== Fabp5 (Fatty acid-binding protein 5) in Rattus norvegicus ==

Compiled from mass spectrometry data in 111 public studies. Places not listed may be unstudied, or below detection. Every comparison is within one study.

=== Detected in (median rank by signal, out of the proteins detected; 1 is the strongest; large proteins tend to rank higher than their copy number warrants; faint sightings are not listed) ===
- cultured neuronal cells — rank 12 of 6300 (1 study)
- PC12 cells — rank 39 of 3600 (3 studies, 25 to 130)
- trigeminal ganglion — rank 120 of 4800 (1 study)
- NR8383 cells — rank 100 of 3700 (2 studies, 77 to 130)
- cortical neurons — rank 130 of 3300 (2 studies, 99 to 160)
- NR8383 macrophages — rank 110 of 1300 (1 study)
- lung — rank 240 of 5100 (3 studies, 190 to 340)
- heart primordium — rank 290 of 7200 (1 study)
- INS-1 cells — rank 250 of 5000 (1 study)
- INS-1 832/13 cells — rank 200 of 3200 (1 study)
- thymus — rank 250 of 3800 (1 study)
- spinal cord — rank 300 of 5500 (4 studies, 250 to 360)
- primitive heart tube — rank 400 of 7100 (1 study)
- frontal cortex — rank 370 of 5800 (2 studies, 270 to 480)
- skin — rank 140 of 780 (1 study)
- spleen — rank 280 of 2600 (1 study)
- testis — rank 300 of 3000 (4 studies, 7 to 390)
- visual cortex — rank 250 of 1900 (1 study)
- RCS cells — rank 330 of 3400 (1 study)
- brain — rank 330 of 3200 (9 studies, middle half 230 to 420)
- spinal dorsal horn — rank 260 of 1700 (1 study)
- retina — rank 160 of 690 (1 study)
- INS-1E cells — rank 500 of 6300 (2 studies, 230 to 760)
- glomerulus — rank 500 of 6200 (1 study)
- right atrium — rank 510 of 5700 (1 study)
- bone marrow mesenchymal stromal cells — rank 590 of 7300 (1 study)
- cerebral cortex — rank 430 of 3900 (1 study)
- left atrium — rank 530 of 5600 (1 study)
- medial amygdala — rank 490 of 4500 (1 study)
- atrial cardiomyocytes — rank 520 of 4400 (1 study)
- nucleus accumbens — rank 620 of 5900 (2 studies, 540 to 690)
- heart ventricle — rank 390 of 2100 (1 study)
- hippocampus — rank 560 of 4200 (10 studies, middle half 420 to 810)
- cardiomyocytes — rank 510 of 3500 (4 studies, 270 to 1000)
- primary hepatocytes — rank 410 of 2200 (1 study)
- liver — rank 510 of 3300 (13 studies, middle half 370 to 780)
- oligodendrocyte precursor cells — rank 530 of 3400 (1 study)
- cerebellar white matter — rank 640 of 4900 (1 study)
- cardiac fibroblasts — rank 520 of 2800 (1 study)
- right ventricle — rank 560 of 3200 (2 studies, 400 to 730)
- heart left ventricle — rank 580 of 3300 (5 studies, 350 to 1400)
- tendon — rank 150 of 220 (1 study)
- neocortex — rank 650 of 3300 (1 study)
- left ventricle — rank 850 of 5400 (1 study)
- neurointermediate lobe of pituitary — rank 1000 of 7400 (2 studies, 910 to 1100)
- submandibular gland — rank 800 of 4700 (1 study)
- bronchoalveolar lavage fluid — rank 260 of 470 (1 study)
- heart — rank 680 of 3100 (12 studies, middle half 570 to 830)
- saliva — rank 240 of 360 (1 study)
- urine — rank 550 of 1900 (1 study)
- kidney — rank 810 of 4000 (6 studies, 660 to 1000)
- medial prefrontal cortex — rank 930 of 4500 (1 study)
- lateral septum — rank 900 of 3800 (1 study)
- skeletal muscle — rank 780 of 2600 (2 studies, 670 to 890)
- ependymal cells — rank 530 of 1100 (1 study)
- kidney tubules — rank 1300 of 5900 (1 study)
- astrocytes — rank 470 of 780 (1 study)
- cerebellum molecular layer — rank 1200 of 5100 (1 study)
- muscle — rank 690 of 1400 (1 study)
- ovary — rank 900 of 2400 (1 study)
- colon — rank 800 of 1800 (1 study)
- cardiomyocyte-neuron co-culture — rank 1000 of 2500 (1 study)

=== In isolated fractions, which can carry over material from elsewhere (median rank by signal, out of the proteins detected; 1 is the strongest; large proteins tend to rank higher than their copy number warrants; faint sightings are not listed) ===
- cultured neuronal cells, culture medium — rank 9 of 2900 (1 study)
- INS-1E cells, cytoplasm — rank 96 of 6800 (1 study)
- PC12 cells, culture medium — rank 51 of 1600 (2 studies, 14 to 88)
- NR8383 cells, culture medium — rank 58 of 450 (1 study)
- NR8383 macrophages, culture medium — rank 79 of 540 (1 study)
- cultured neurons, membranes — rank 250 of 2300 (1 study)
- liver, microsomes — rank 540 of 5400 (1 study)
- primary hepatocytes, culture medium — rank 200 of 720 (1 study)
- prefrontal cortex, synaptosol — rank 240 of 850 (1 study)
- frontal cortex, synaptosomes — rank 810 of 6700 (1 study)
- hippocampus, synaptoneurosomes — rank 780 of 3800 (1 study)
- striatum, membranes — rank 660 of 2400 (1 study)

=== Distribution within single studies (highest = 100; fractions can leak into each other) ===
- heart 100, brain 98, lung 90, spleen 76, down to skeletal muscle 24
- lung 100, testis 100, kidney 65, skeletal muscle 34
- fractions of INS-1E cells: cytoplasm 100, whole 32, membranes 1, nucleus 1

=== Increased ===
- angiotumoroid (tumor cells plus microvascular fragments) vs tumor cell spheroid — angiotumoroids of primary rat breast tumor cells co-cultured with adipose-derived microvascular fragments in low-attachment culture vs spheroids of primary rat breast tumor cells grown in low-attachment culture — 1.6-fold (n=4)
- angiotumoroid (tumor cells plus microvascular fragments) vs microvascular fragment spheroid — angiotumoroids of primary rat breast tumor cells co-cultured with adipose-derived microvascular fragments in low-attachment culture vs spheroids of rat adipose-derived microvascular fragments grown in low-attachment culture — 1.9-fold (n=4)
- MCAO with 7 days reperfusion vs sham — right cerebral cortex of adult rats — 2.4-fold (n=4)
- LD4 photodynamic therapy vs untreated TNBS colitis model — colon tissue of rats — 2.3-fold (n=3)
- bile acid diet (1% w/w, 10 days) vs control diet — colonic epithelial cells isolated from male Wistar Munich rats — 1.6-fold (n=5)
- pork protein diet vs casein diet — liver of male Sprague-Dawley rats — 2.2-fold (n=10)
- pregnancy (day 18 of gestation) vs non-pregnant — liver of adult female Wistar rats — 1.6-fold (n=7)
- dexamethasone vs untreated, both at 24 h — primary liver sinusoidal endothelial cells from male Sprague Dawley rats, cultured on collagen — 1.7-fold (n=3)
- dexamethasone plus IL-1β vs IL-1β alone, at 24 h — primary liver sinusoidal endothelial cells from male Sprague Dawley rats, cultured on collagen — 1.7-fold (n=3)
- Tbx18 transduction vs GFP transduction — neonatal rat ventricular myocytes in culture — 1.9-fold (n=5)
- 6 days of differentiation vs undifferentiated — primary oligodendrocyte precursor cells from neonatal rat cortex, differentiated in culture — 3.1-fold (n=2)

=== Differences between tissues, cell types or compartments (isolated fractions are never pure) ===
- synaptic vesicle fraction vs synaptosome fraction — Rattus norvegicus brain — 10-fold lower (n=3)
- brain vs liver — Rattus norvegicus — 1.6-fold higher (n=3)
- cytoplasm vs total lysate — Rattus norvegicus INS-1E cells — 2.1-fold higher (n=3)
- membrane fraction vs total lysate — Rattus norvegicus INS-1E cells — 37-fold lower (n=3)
- nucleus vs total lysate — Rattus norvegicus INS-1E cells — 43-fold lower (n=3)
- kidney vs lung — Rattus norvegicus — 2.4-fold lower (n=8, technical repeats)
- kidney vs liver — Rattus norvegicus — 2.8-fold lower (n=3)
- tubules vs glomeruli, after ex vivo perifusion — Rattus norvegicus — 3.6-fold lower (n=3)
- skeletal muscle vs liver, both fresh frozen — Rattus norvegicus — 5.9-fold lower (n=4)
- skeletal muscle vs heart — Rattus norvegicus — 3.4-fold lower (n=8, technical repeats)
- leg muscle vs kidney — Rattus norvegicus — 1.6-fold lower (n=4)
- testis vs liver, both fresh frozen — Rattus norvegicus — 2.2-fold lower (n=4)
- testis vs kidney — Rattus norvegicus — 1.6-fold higher (n=4)